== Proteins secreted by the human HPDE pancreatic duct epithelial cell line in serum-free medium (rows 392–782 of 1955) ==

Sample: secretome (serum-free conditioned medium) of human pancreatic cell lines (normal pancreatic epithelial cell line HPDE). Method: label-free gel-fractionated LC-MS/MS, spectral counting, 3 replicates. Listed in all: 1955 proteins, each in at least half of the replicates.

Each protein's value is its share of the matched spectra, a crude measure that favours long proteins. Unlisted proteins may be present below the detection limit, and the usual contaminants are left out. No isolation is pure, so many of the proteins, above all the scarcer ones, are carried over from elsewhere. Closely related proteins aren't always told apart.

Gene name	Description	Abundance (%)	Found in
PSMB2	Proteasome subunit beta type-2	0.052	3/3
ERP44	Endoplasmic reticulum resident protein 44	0.052	3/3
UCHL3	Ubiquitin carboxyl-terminal hydrolase isozyme L3	0.052	3/3
HEXB	Beta-hexosaminidase subunit beta	0.051	3/3
RPS3	Small ribosomal subunit protein uS3	0.051	3/3
SF3B3	Splicing factor 3B subunit 3	0.051	3/3
ARHGDIB	Rho GDP-dissociation inhibitor 2	0.051	3/3
NIBAN2	Protein Niban 2	0.05	3/3
DYNLL2	Dynein light chain 2, cytoplasmic	0.05	3/3
TRAP1	Heat shock protein 75 kDa, mitochondrial	0.05	3/3
B2M	Beta-2-microglobulin	0.05	3/3
APEH	Acylamino-acid-releasing enzyme	0.05	3/3
ANP32B	Acidic leucine-rich nuclear phosphoprotein 32 family member B	0.05	3/3
AHNAK	Neuroblast differentiation-associated protein AHNAK	0.05	3/3
IGSF1	Immunoglobulin superfamily member 1	0.049	3/3
CACYBP	Calcyclin-binding protein	0.049	3/3
S100A2	Protein S100-A2	0.049	3/3
RPL12	Large ribosomal subunit protein uL11	0.049	3/3
PCBP1/PCBP4	Poly(rC)-binding protein 1	0.049	3/3
HNRNPA1/HNRNPA1L2	Heterogeneous nuclear ribonucleoprotein A1	0.049	3/3
HSPE1	10 kDa heat shock protein, mitochondrial	0.049	3/3
MMP9	Matrix metalloproteinase-9	0.049	3/3
TPT1/TPT1P8	Translationally-controlled tumor protein	0.049	3/3
PTPRK	Receptor-type tyrosine-protein phosphatase kappa	0.049	3/3
AMY2A	Pancreatic alpha-amylase	0.049	3/3
TRIM28	Transcription intermediary factor 1-beta	0.048	3/3
PITHD1	PITH domain-containing protein 1	0.048	3/3
FGFBP1	Fibroblast growth factor-binding protein 1	0.048	3/3
TSN	Translin	0.048	3/3
INS/INS-IGF2	Insulin	0.048	3/3
ECPAS	Proteasome adapter and scaffold protein ECM29	0.048	3/3
BCAM	Basal cell adhesion molecule	0.047	3/3
EPHB2/EPHB1/EPHA6/…	Ephrin type-B receptor 2	0.047	3/3
PAICS	Bifunctional phosphoribosylaminoimidazole carboxylase/phosphoribosylaminoimidazole succinocarboxamide synthetase	0.047	3/3
EIF5B	Eukaryotic translation initiation factor 5B	0.047	3/3
SORD	Sorbitol dehydrogenase	0.047	3/3
DDX1	ATP-dependent RNA helicase DDX1	0.047	3/3
KRT7	Keratin, type II cytoskeletal 7	0.047	3/3
CAST	Calpastatin	0.047	3/3
UAP1	UDP-N-acetylhexosamine pyrophosphorylase	0.047	3/3
RHOA	Transforming protein RhoA	0.047	3/3
MANF	Mesencephalic astrocyte-derived neurotrophic factor	0.047	3/3
ARCN1	Coatomer subunit delta	0.047	3/3
TTN	Titin	0.047	3/3
PSMB6	Proteasome subunit beta type-6	0.047	3/3
JUP/CTNNB1	Junction plakoglobin	0.046	3/3
ITGA6	Integrin alpha-6	0.046	3/3
HMGB2	High mobility group protein B2	0.046	3/3
HEXA	Beta-hexosaminidase subunit alpha	0.046	3/3
LAMA4	Laminin subunit alpha-4	0.045	3/3
PITPNA	Phosphatidylinositol transfer protein alpha isoform	0.045	3/3
CALU	Calumenin	0.045	3/3
PLOD3	Multifunctional procollagen lysine hydroxylase and glycosyltransferase LH3	0.045	3/3
PROCR	Endothelial protein C receptor	0.045	3/3
CRK	Adapter molecule crk	0.045	3/3
AK1/AK5	Adenylate kinase isoenzyme 1	0.045	3/3
RSU1	Ras suppressor protein 1	0.045	3/3
NANS	N-acetylneuraminate-9-phosphate synthase	0.045	3/3
MDK	Midkine	0.045	3/3
PLTP	Phospholipid transfer protein	0.045	3/3
RARS1	Arginine--tRNA ligase, cytoplasmic	0.045	3/3
SUMO2	Small ubiquitin-related modifier 2	0.045	3/3
CCN1	CCN family member 1	0.044	3/3
ALDH7A1	Alpha-aminoadipic semialdehyde dehydrogenase	0.044	3/3
FAM3C	Protein FAM3C	0.044	3/3
C4B	Complement C4-B	0.044	3/3
FKBP2	Peptidyl-prolyl cis-trans isomerase FKBP2	0.044	3/3
UBE2L3	Ubiquitin-conjugating enzyme E2 L3	0.044	3/3
NEDD8	Ubiquitin-like protein NEDD8	0.044	3/3
PTMA	Prothymosin alpha	0.044	3/3
PPA1	Inorganic pyrophosphatase	0.044	3/3
SERPINB7	Serpin B7	0.044	3/3
PPP5C	Serine/threonine-protein phosphatase 5	0.044	3/3
NUTF2	Nuclear transport factor 2	0.044	3/3
TBCA	Tubulin-specific chaperone A	0.044	3/3
ACTR2	Actin-related protein 2	0.044	3/3
ADH5	Alcohol dehydrogenase class-3	0.044	3/3
SEMA4B	Semaphorin-4B	0.043	3/3
LGALS1	Galectin-1	0.043	3/3
GSR	Glutathione reductase, mitochondrial	0.043	3/3
PTGFRN	Prostaglandin F2 receptor negative regulator	0.043	3/3
ME1	NADP-dependent malic enzyme	0.043	3/3
NUDC	Nuclear migration protein nudC	0.043	3/3
PRKAR1A/PRKAR1B	cAMP-dependent protein kinase type I-alpha regulatory subunit	0.043	3/3
BPNT1	3'(2'),5'-bisphosphate nucleotidase 1	0.043	3/3
NECTIN1	Nectin-1	0.043	3/3
NASP	Nuclear autoantigenic sperm protein	0.042	3/3
EIF3C	Eukaryotic translation initiation factor 3 subunit C	0.042	3/3
LGMN	Legumain	0.042	3/3
STRAP	Serine-threonine kinase receptor-associated protein	0.042	3/3
PSME1	Proteasome activator complex subunit 1	0.042	3/3
CAPZA2	F-actin-capping protein subunit alpha-2	0.042	3/3
SERPINI1	Neuroserpin	0.042	3/3
GAS6	Growth arrest-specific protein 6	0.042	3/3
SSRP1	FACT complex subunit SSRP1	0.042	3/3
HSPB1	Heat shock protein beta-1	0.042	3/3
CNPY2	Protein canopy homolog 2	0.042	3/3
EIF6	Eukaryotic translation initiation factor 6	0.042	3/3
NSFL1C	NSFL1 cofactor p47	0.042	3/3
PPP2CA	Serine/threonine-protein phosphatase 2A catalytic subunit alpha isoform	0.042	3/3
PTPA	Serine/threonine-protein phosphatase 2A activator	0.042	3/3
TFRC/TFR2	Transferrin receptor protein 1	0.042	3/3
PAFAH1B1	Platelet-activating factor acetylhydrolase IB subunit beta	0.042	3/3
PITPNB	Phosphatidylinositol transfer protein beta isoform	0.042	3/3
ERAP1	Endoplasmic reticulum aminopeptidase 1	0.041	3/3
HSPH1	Heat shock protein 105 kDa	0.041	3/3
NAA15	N-alpha-acetyltransferase 15, NatA auxiliary subunit	0.041	3/3
RAB11B/RAB11A	Ras-related protein Rab-11B	0.041	3/3
PPP1CA	Serine/threonine-protein phosphatase PP1-alpha catalytic subunit	0.041	3/3
RCN1	Reticulocalbin-1	0.041	3/3
RPL5	Large ribosomal subunit protein uL18	0.041	3/3
EFNB1	Ephrin-B1	0.041	3/3
LY75	Lymphocyte antigen 75	0.041	3/3
AK2	Adenylate kinase 2, mitochondrial	0.04	3/3
EIF4A2	Eukaryotic initiation factor 4A-II	0.04	3/3
SARS1	Serine--tRNA ligase, cytoplasmic	0.04	3/3
PLOD1	Procollagen-lysine,2-oxoglutarate 5-dioxygenase 1	0.04	3/3
ETF1	Eukaryotic peptide chain release factor subunit 1	0.04	3/3
S100A16	Protein S100-A16	0.04	3/3
PTPN11	Tyrosine-protein phosphatase non-receptor type 11	0.04	3/3
FH	Fumarate hydratase, mitochondrial	0.04	3/3
LUM	Lumican	0.04	3/3
FAH	Fumarylacetoacetase	0.04	3/3
NRDC	Nardilysin	0.04	3/3
S100A11	Protein S100-A11	0.04	3/3
SCRN1	Secernin-1	0.04	3/3
SEMA7A	Semaphorin-7A	0.04	3/3
CDH3	Cadherin-3	0.04	3/3
TXNDC5	Thioredoxin domain-containing protein 5	0.039	3/3
PSMD3	26S proteasome non-ATPase regulatory subunit 3	0.039	3/3
S100A6	Protein S100-A6	0.039	3/3
LTBP2	Latent-transforming growth factor beta-binding protein 2	0.039	3/3
LMNB1	Lamin-B1	0.038	3/3
DKK3	Dickkopf-related protein 3	0.038	3/3
PFN2	Profilin-2	0.038	3/3
NIT2	Omega-amidase NIT2	0.038	3/3
PPT1	Palmitoyl-protein thioesterase 1	0.038	3/3
SKP1	S-phase kinase-associated protein 1	0.038	3/3
LASP1	LIM and SH3 domain protein 1	0.038	3/3
NUCKS1	Nuclear ubiquitous casein and cyclin-dependent kinase substrate 1	0.038	3/3
PPIF	Peptidyl-prolyl cis-trans isomerase F, mitochondrial	0.038	3/3
RPLP2/RPLP1	Large ribosomal subunit protein P2	0.038	3/3
SEPTIN7/SEPTIN14	Septin-7	0.038	3/3
SH3BGRL3	SH3 domain-binding glutamic acid-rich-like protein 3	0.038	3/3
SORL1	Sortilin-related receptor	0.038	3/3
MUC5AC/MUC2	Mucin-5AC	0.038	3/3
SDC1	Syndecan-1	0.037	3/3
SELENBP1	Methanethiol oxidase	0.037	3/3
COPS2	COP9 signalosome complex subunit 2	0.037	3/3
METAP2	Methionine aminopeptidase 2	0.037	3/3
HUWE1/CARNS1	E3 ubiquitin-protein ligase HUWE1	0.037	3/3
RAB14	Ras-related protein Rab-14	0.037	3/3
H2BC13/H2BC14/H2BC15/…	Histone H2B type 1-L	0.037	3/3
EIF3L	Eukaryotic translation initiation factor 3 subunit L	0.037	3/3
SYNCRIP	Heterogeneous nuclear ribonucleoprotein Q	0.037	3/3
NFASC	Neurofascin	0.037	3/3
VPS35	Vacuolar protein sorting-associated protein 35	0.037	3/3
CARS1	Cysteine--tRNA ligase, cytoplasmic	0.037	3/3
SPAG9/MAPK8IP3	C-Jun-amino-terminal kinase-interacting protein 4	0.037	3/3
GLRX3	Glutaredoxin-3	0.037	3/3
NIF3L1/SOHLH2/CCDC169	NIF3-like protein 1	0.037	3/3
FRAS1	Extracellular matrix organizing protein FRAS1	0.037	3/3
SERPINA3	Alpha-1-antichymotrypsin	0.037	3/3
ANPEP	Aminopeptidase N	0.037	2/3
NAP1L4	Nucleosome assembly protein 1-like 4	0.036	3/3
PSME2	Proteasome activator complex subunit 2	0.036	3/3
EIF4G1/C7orf57	Eukaryotic translation initiation factor 4 gamma 1	0.036	3/3
CYRIB	CYFIP-related Rac1 interactor B	0.036	3/3
SNRNP200	U5 small nuclear ribonucleoprotein 200 kDa helicase	0.036	3/3
USP9X	Ubiquitin carboxyl-terminal hydrolase 9X	0.036	3/3
RO60	RNA-binding protein RO60	0.036	3/3
HDGFL3	Hepatoma-derived growth factor-related protein 3	0.035	3/3
SERPINB8	Serpin B8	0.035	3/3
RPS12	Small ribosomal subunit protein eS12	0.035	3/3
UBE2K	Ubiquitin-conjugating enzyme E2 K	0.035	3/3
UBE2N	Ubiquitin-conjugating enzyme E2 N	0.035	3/3
RPS3A	Small ribosomal subunit protein eS1	0.035	3/3
CLTB	Clathrin light chain B	0.035	3/3
SAE1	SUMO-activating enzyme subunit 1	0.035	3/3
PAFAH1B2	Platelet-activating factor acetylhydrolase IB subunit alpha2	0.035	3/3
PSMB8	Proteasome subunit beta type-8	0.035	3/3
KIF5B/KIF5C/KIF5A	Kinesin-1 heavy chain	0.034	3/3
BASP1	Brain acid soluble protein 1	0.034	3/3
CTNNB1	Catenin beta-1	0.034	3/3
MAT2B	Methionine adenosyltransferase 2 subunit beta	0.034	3/3
CST6	Cystatin-M	0.034	3/3
GNS	N-acetylglucosamine-6-sulfatase	0.034	3/3
CRYZ	Quinone oxidoreductase	0.034	3/3
FARSB	Phenylalanine--tRNA ligase beta subunit	0.034	3/3
LRRFIP1/LRRFIP2	Leucine-rich repeat flightless-interacting protein 1	0.034	3/3
SH3BGRL	Adapter SH3BGRL	0.034	3/3
ADSS2	Adenylosuccinate synthetase isozyme 2	0.034	3/3
STC2	Stanniocalcin-2	0.034	3/3
HMOX2	Heme oxygenase 2	0.034	3/3
PSMB4	Proteasome subunit beta type-4	0.034	3/3
CTSV	Cathepsin L2	0.034	3/3
GALNT5	Polypeptide N-acetylgalactosaminyltransferase 5	0.033	3/3
MMP7	Matrilysin	0.033	3/3
PRMT5	Protein arginine N-methyltransferase 5	0.033	3/3
SERPINE2	Glia-derived nexin	0.033	3/3
EPHA2	Ephrin type-A receptor 2	0.033	3/3
RANGAP1	Ran GTPase-activating protein 1	0.033	3/3
ST13/ST13P5/ST13P4	Hsc70-interacting protein	0.033	3/3
ERH	Enhancer of rudimentary homolog	0.033	3/3
ACTR1A	Alpha-centractin	0.033	3/3
DPYD	Dihydropyrimidine dehydrogenase [NADP(+)]	0.033	3/3
RCN3	Reticulocalbin-3	0.033	3/3
PVR	Poliovirus receptor	0.033	3/3
PCBD1	Pterin-4-alpha-carbinolamine dehydratase	0.033	3/3
ITGB4	Integrin beta-4	0.033	3/3
JAG1/JAG2	Protein jagged-1	0.032	3/3
VAT1	Synaptic vesicle membrane protein VAT-1 homolog	0.032	3/3
COL6A1	Collagen alpha-1(VI) chain	0.032	3/3
ARPC1B	Actin-related protein 2/3 complex subunit 1B	0.032	3/3
FUCA2	Plasma alpha-L-fucosidase	0.032	3/3
ATP6V1C1/ATP6V1C2	V-type proton ATPase subunit C 1	0.032	3/3
DNPEP	Aspartyl aminopeptidase	0.032	3/3
NPC2	NPC intracellular cholesterol transporter 2	0.032	3/3
EFHD2/EFHD1	EF-hand domain-containing protein D2	0.032	3/3
GRB2	Growth factor receptor-bound protein 2	0.032	3/3
PSMD11	26S proteasome non-ATPase regulatory subunit 11	0.032	3/3
MTPN	Myotrophin	0.032	3/3
PGLS	6-phosphogluconolactonase	0.032	3/3
ILF2	Interleukin enhancer-binding factor 2	0.032	3/3
BZW1	eIF5-mimic protein 2	0.032	3/3
HMGA1	High mobility group protein HMG-I/HMG-Y	0.032	3/3
PURA	Transcriptional activator protein Pur-alpha	0.032	3/3
NOLC1	Nucleolar and coiled-body phosphoprotein 1	0.032	3/3
LYZ	Lysozyme C	0.031	3/3
LAMB2/LAMB4	Laminin subunit beta-2	0.031	3/3
CTSA	Lysosomal protective protein	0.031	3/3
STMN1/STMN4/SREBF1	Stathmin	0.031	3/3
FSTL1	Follistatin-related protein 1	0.031	3/3
COPS3	COP9 signalosome complex subunit 3	0.031	3/3
RBM8A	RNA-binding protein 8A	0.031	3/3
HNRNPC/HNRNPCL4/HNRNPCL1/…	Heterogeneous nuclear ribonucleoproteins C1/C2	0.031	3/3
EEF1B2	Elongation factor 1-beta	0.031	3/3
USO1/GNAO1/DENND4C	General vesicular transport factor p115	0.031	3/3
FDPS	Farnesyl pyrophosphate synthase	0.031	3/3
MIF	Macrophage migration inhibitory factor	0.031	3/3
HDHD2	Haloacid dehalogenase-like hydrolase domain-containing protein 2	0.031	3/3
ITGA3	Integrin alpha-3	0.031	3/3
DDT/DDTL	D-dopachrome decarboxylase	0.031	3/3
ATP1A1/ATP1A3/ATP1A2/…	Sodium/potassium-transporting ATPase subunit alpha-1	0.031	3/3
PGLYRP2	N-acetylmuramoyl-L-alanine amidase	0.03	3/3
GMPS	GMP synthase [glutamine-hydrolyzing]	0.03	3/3
COL17A1	Collagen alpha-1(XVII) chain	0.03	3/3
ECHS1	Enoyl-CoA hydratase, mitochondrial	0.03	3/3
CTSL/CTSL3P	Procathepsin L	0.03	3/3
GNPNAT1	Glucosamine 6-phosphate N-acetyltransferase	0.03	3/3
HSD17B10	3-hydroxyacyl-CoA dehydrogenase type-2	0.03	3/3
SEPHS1	Selenide, water dikinase 1	0.03	3/3
COPE	Coatomer subunit epsilon	0.03	3/3
DUT	Deoxyuridine 5'-triphosphate nucleotidohydrolase, mitochondrial	0.03	3/3
LSR	Lipolysis-stimulated lipoprotein receptor	0.03	3/3
ISOC1	Isochorismatase domain-containing protein 1	0.03	3/3
VPS26A	Vacuolar protein sorting-associated protein 26A	0.03	3/3
COPS4	COP9 signalosome complex subunit 4	0.03	3/3
BLVRA	Biliverdin reductase A	0.03	3/3
COPS5	COP9 signalosome complex subunit 5	0.03	3/3
CALB2/CALB1	Calretinin	0.03	3/3
LTBP3	Latent-transforming growth factor beta-binding protein 3	0.03	2/3
DKK1/DKK2	Dickkopf-related protein 1	0.029	3/3
GRPEL1	GrpE protein homolog 1, mitochondrial	0.029	3/3
UROD	Uroporphyrinogen decarboxylase	0.029	3/3
COPB1	Coatomer subunit beta	0.029	3/3
COPG1	Coatomer subunit gamma-1	0.029	3/3
ILF3	Interleukin enhancer-binding factor 3	0.029	3/3
MAN2A1	Alpha-mannosidase 2	0.029	3/3
QSOX2	Sulfhydryl oxidase 2	0.029	3/3
NLN	Neurolysin, mitochondrial	0.029	3/3
CANT1	Soluble calcium-activated nucleotidase 1	0.029	3/3
ABHD14B	Putative protein-lysine deacylase ABHD14B	0.029	3/3
SEC23B	Protein transport protein Sec23B	0.029	3/3
LZTFL1	Leucine zipper transcription factor-like protein 1	0.029	3/3
RBBP4	Histone-binding protein RBBP4	0.029	3/3
NAP1L1	Nucleosome assembly protein 1-like 1	0.028	3/3
PDXK	Pyridoxal kinase	0.028	3/3
TMEM132A	Transmembrane protein 132A	0.028	3/3
GALNS	N-acetylgalactosamine-6-sulfatase	0.028	3/3
ITGB1	Integrin beta-1	0.028	3/3
NACA/NACA4P	Nascent polypeptide-associated complex subunit alpha	0.028	3/3
EEF1D	Elongation factor 1-delta	0.028	3/3
H2AC14/H2AC12/H2AJ/…	Histone H2A type 1-J	0.028	3/3
PRDX3	Thioredoxin-dependent peroxide reductase, mitochondrial	0.028	3/3
VARS1	Valine--tRNA ligase	0.028	3/3
TIPRL	TIP41-like protein	0.028	3/3
PNLIP	Pancreatic triacylglycerol lipase	0.027	3/3
TPP1	Tripeptidyl-peptidase 1	0.027	3/3
GNPDA2	Glucosamine-6-phosphate deaminase 2	0.027	3/3
GLO1	Lactoylglutathione lyase	0.027	3/3
PARP1	Poly [ADP-ribose] polymerase 1	0.027	3/3
CUL4B	Cullin-4B	0.027	3/3
PABPC1/PABPC3/PABPC1L/…	Polyadenylate-binding protein 1	0.027	3/3
FLRT3	Leucine-rich repeat transmembrane protein FLRT3	0.027	3/3
SEC14L2	SEC14-like protein 2	0.027	3/3
EML2	Echinoderm microtubule-associated protein-like 2	0.027	3/3
GBE1	1,4-alpha-glucan-branching enzyme	0.027	3/3
IPO9	Importin-9	0.027	3/3
TSHB	Thyrotropin subunit beta	0.027	3/3
GGCT	Gamma-glutamylcyclotransferase	0.027	3/3
GUK1	Guanylate kinase	0.027	3/3
PLXNB2	Plexin-B2	0.027	3/3
COPS6	COP9 signalosome complex subunit 6	0.027	3/3
PRDX5	Peroxiredoxin-5, mitochondrial	0.027	3/3
FBLN2	Fibulin-2	0.027	3/3
CRKL	Crk-like protein	0.027	3/3
DSG2	Desmoglein-2	0.026	3/3
SUB1	Activated RNA polymerase II transcriptional coactivator p15	0.026	3/3
GMPPB	Mannose-1-phosphate guanylyltransferase catalytic subunit beta	0.026	3/3
DDR1	Epithelial discoidin domain-containing receptor 1	0.026	3/3
ASS1	Argininosuccinate synthase	0.026	3/3
RGN	Regucalcin	0.026	3/3
NOMO2/NOMO3	BOS complex subunit NOMO2	0.026	3/3
PSMD12	26S proteasome non-ATPase regulatory subunit 12	0.026	3/3
HAGH	Hydroxyacylglutathione hydrolase, mitochondrial	0.026	3/3
C1QBP	Complement component 1 Q subcomponent-binding protein, mitochondrial	0.026	3/3
GBP1	Guanylate-binding protein 1	0.026	3/3
DDAH2	Putative hydrolase DDAH2	0.026	3/3
PSMD1	26S proteasome non-ATPase regulatory subunit 1	0.026	3/3
CSRP1	Cysteine and glycine-rich protein 1	0.026	3/3
ADK	Adenosine kinase	0.026	3/3
UBLCP1	Ubiquitin-like domain-containing CTD phosphatase 1	0.026	3/3
RBMX/RBMXL2/RBMXL3	RNA-binding motif protein, X chromosome	0.026	3/3
RANBP1	Ran-specific GTPase-activating protein	0.026	3/3
ACP1	Low molecular weight phosphotyrosine protein phosphatase	0.026	3/3
IMPA1	Inositol monophosphatase 1	0.026	3/3
DSP	Desmoplakin	0.026	3/3
EGFR/ERBB2	Epidermal growth factor receptor	0.025	3/3
SPON1	Spondin-1	0.025	2/3
HNRNPU	Heterogeneous nuclear ribonucleoprotein U	0.025	3/3
SCG3	Secretogranin-3	0.025	3/3
HINT1	Adenosine 5'-monophosphoramidase HINT1	0.025	3/3
SOD2	Superoxide dismutase [Mn], mitochondrial	0.025	3/3
DMBT1	Scavenger receptor cysteine-rich domain-containing protein DMBT1	0.025	3/3
IL1RN	Interleukin-1 receptor antagonist protein	0.025	3/3
CLUH/PCDHAC2	Clustered mitochondria protein homolog	0.025	3/3
TAGLN3	Transgelin-3	0.025	3/3
GPX3	Glutathione peroxidase 3	0.025	3/3
LMNB2	Lamin-B2	0.025	3/3
DCTN2	Dynactin subunit 2	0.025	3/3
NUDT5	ADP-sugar pyrophosphatase	0.025	3/3
ACAT2	Acetyl-CoA acetyltransferase, cytosolic	0.025	3/3
CD9	CD9 antigen	0.025	3/3
MACROH2A1	Core histone macro-H2A.1	0.025	3/3
NAA50	N-alpha-acetyltransferase 50	0.025	3/3
CAPNS1	Calpain small subunit 1	0.025	3/3
FAHD2A/FAHD2B	Oxaloacetate tautomerase FAHD2A, mitochondrial	0.025	3/3
RPS4X	Small ribosomal subunit protein eS4, X isoform	0.025	3/3
LAMA1	Laminin subunit alpha-1	0.024	3/3
ITGA2	Integrin alpha-2	0.024	3/3
MUC5B	Mucin-5B	0.024	3/3
MMP2	72 kDa type IV collagenase	0.024	3/3
AIMP1	Aminoacyl tRNA synthase complex-interacting multifunctional protein 1	0.024	3/3
HNRNPAB	Heterogeneous nuclear ribonucleoprotein A/B	0.024	3/3
ERAP2	Endoplasmic reticulum aminopeptidase 2	0.024	3/3
COL1A1	Collagen alpha-1(I) chain	0.024	3/3
MAGOHB	Protein mago nashi homolog 2	0.024	3/3
PSME3	Proteasome activator complex subunit 3	0.024	3/3
LOXL2	Lysyl oxidase homolog 2	0.024	3/3
GCLC	Glutamate--cysteine ligase catalytic subunit	0.024	3/3
CNN1	Calponin-1	0.024	3/3
RAB1A	Ras-related protein Rab-1A	0.024	3/3
PTGES3	Prostaglandin E synthase 3	0.023	3/3
SEC22B	Vesicle-trafficking protein SEC22b	0.023	3/3
TACSTD2	Tumor-associated calcium signal transducer 2	0.023	3/3
MYLK	Myosin light chain kinase, smooth muscle	0.023	3/3
SDF4	45 kDa calcium-binding protein	0.023	3/3
TXNDC17	Thioredoxin domain-containing protein 17	0.023	3/3
GPS1	COP9 signalosome complex subunit 1	0.023	3/3
DLST	Dihydrolipoyllysine-residue succinyltransferase component of 2-oxoglutarate dehydrogenase complex, mitochondrial	0.023	3/3
LHPP	Phospholysine phosphohistidine inorganic pyrophosphate phosphatase	0.023	3/3
TWF2/TLR9	Twinfilin-2	0.023	3/3
ELOB	Elongin-B	0.023	3/3
LACTB2	Endoribonuclease LACTB2	0.023	3/3
SRPX2	Sushi repeat-containing protein SRPX2	0.023	3/3
BOLA2	BolA-like protein 2	0.023	3/3
EIF3I	Eukaryotic translation initiation factor 3 subunit I	0.023	3/3
CBX3	Chromobox protein homolog 3	0.022	3/3
CFL2	Cofilin-2	0.022	3/3
PRCP	Lysosomal Pro-X carboxypeptidase	0.022	3/3
XPOT	Exportin-T	0.022	3/3
ADA	Adenosine deaminase	0.022	3/3
VAPA	Vesicle-associated membrane protein-associated protein A	0.022	3/3
DTD1	D-aminoacyl-tRNA deacylase 1	0.022	3/3
IGFBP6	Insulin-like growth factor-binding protein 6	0.022	3/3
TTLL12	Tubulin--tyrosine ligase-like protein 12	0.022	3/3
CTPS1	CTP synthase 1	0.022	3/3
IGFBP2	Insulin-like growth factor-binding protein 2	0.022	3/3
U2AF2	Splicing factor U2AF 65 kDa subunit	0.022	3/3
CST1	Cystatin-SN	0.022	3/3